Title: Danio rerio tomm6 (translocase of outer mitochondrial membrane 6 homolog (yeast))

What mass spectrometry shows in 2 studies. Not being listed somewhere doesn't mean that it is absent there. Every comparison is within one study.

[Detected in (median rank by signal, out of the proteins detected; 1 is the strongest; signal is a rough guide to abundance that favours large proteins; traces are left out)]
- liver  no. 2900 of 5200 (1 study)
- atrium  no. 3300 of 5300 (1 study)
- ventricle  no. 3500 of 5000 (1 study)